Alg13 UDP-N-acetylglucosamine transferase subunit ALG13 in Rattus norvegicus

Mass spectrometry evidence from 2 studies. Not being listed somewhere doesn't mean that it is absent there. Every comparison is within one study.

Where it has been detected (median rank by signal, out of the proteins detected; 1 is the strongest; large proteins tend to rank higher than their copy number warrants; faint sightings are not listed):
glomerulus [rank 3600 of 6200 (1 study)]
kidney tubules [rank 4100 of 5900 (1 study)]

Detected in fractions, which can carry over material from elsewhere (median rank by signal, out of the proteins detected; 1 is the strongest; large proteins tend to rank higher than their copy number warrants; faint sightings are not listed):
liver, microsomes [rank 900 of 5400 (1 study)]